Drosophila melanogaster mib1, E3 ubiquitin-protein ligase mind-bomb

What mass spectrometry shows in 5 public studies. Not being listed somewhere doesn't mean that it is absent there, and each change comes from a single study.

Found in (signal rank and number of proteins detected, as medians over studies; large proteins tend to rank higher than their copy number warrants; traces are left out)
- S2R+ cells [no. 2300 of 4200 (1 study)]
- testis [no. 2800 of 5700 (1 study)]
- head [no. 3700 of 5300 (1 study)]
- prepupa [no. 4700 of 6900 (1 study)]

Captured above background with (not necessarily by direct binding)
- streptavidin pull-downs of the detergent-insoluble fraction from Drosophila S2 cells | TurboID-Cmb vs control lacking Cmb | quantified only in TurboID-Cmb (n=3)
- streptavidin pull-downs from testes lysates of Drosophila expressing GFP nanobody-TurboID | Cmb:GFP with GFP nanobody-TurboID vs flies without Cmb:GFP | quantified only in Cmb:GFP (n=3)